Metabolite changes in human colorectal cancer cells treated with the complex I inhibitor IACS-010759

Colo205 and LIM1215 colorectal cancer cells were treated for 24 hours with 100 nM IACS-010759 or with the DMSO vehicle. IACS-010759 inhibits mitochondrial complex I and so blocks oxidative phosphorylation. Cells that lose respiration usually rely more on glycolysis, and they have trouble making aspartate because its synthesis needs electron acceptors regenerated by the respiratory chain. Polar metabolites were measured by targeted HILIC LC-MS in negative ion mode.

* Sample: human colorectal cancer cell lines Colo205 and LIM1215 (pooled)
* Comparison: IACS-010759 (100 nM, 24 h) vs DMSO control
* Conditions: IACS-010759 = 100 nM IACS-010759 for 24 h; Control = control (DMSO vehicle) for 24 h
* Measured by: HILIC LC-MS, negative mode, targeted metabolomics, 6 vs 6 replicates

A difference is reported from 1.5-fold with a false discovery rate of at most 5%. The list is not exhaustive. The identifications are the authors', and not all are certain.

Of 127 compounds compared, 4 were higher and 3 lower in “IACS-010759” than in “Control”.

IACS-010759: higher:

| molecule | fold | same direction in |
| --- | --- | --- |
| Deoxycytidine | 5.4-fold | 6/6 |
| D-Lactic acid | 2.9-fold | 6/6 |
| Acetoacetic acid | 2.9-fold | 6/6 |
| 2-Oxoglutaric acid | 2.9-fold | 6/6 |

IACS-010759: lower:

| metabolite | fold | same direction in |
| --- | --- | --- |
| Aspartic acid | 7.5-fold | 6/6 |
| beta-Alanine | 4.7-fold | 6/6 |
| Glycerophosphocholine | 3.1-fold | 6/6 |

The sharp drop in aspartic acid is the expected result of blocking complex I, since aspartate synthesis depends on the respiratory chain. The fall in beta-alanine, which cells can make from aspartate through pyrimidine breakdown, fits with this. Lactic acid rises, consistent with a shift toward glycolysis.